Chaetomium thermophilum CTHT_0018560 Long-chain-alcohol oxidase

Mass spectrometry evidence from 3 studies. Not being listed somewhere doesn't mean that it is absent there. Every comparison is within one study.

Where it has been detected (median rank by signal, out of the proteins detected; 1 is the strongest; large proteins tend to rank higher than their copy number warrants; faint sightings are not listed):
  cultured cells — #970 of 5000 (1 study)
  mycelium — #1100 of 3700 (1 study)

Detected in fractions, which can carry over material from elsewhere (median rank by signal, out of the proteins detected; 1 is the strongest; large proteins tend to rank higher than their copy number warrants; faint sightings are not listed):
  cultured cells, high-molecular-weight SEC fractions — #620 of 3000 (1 study)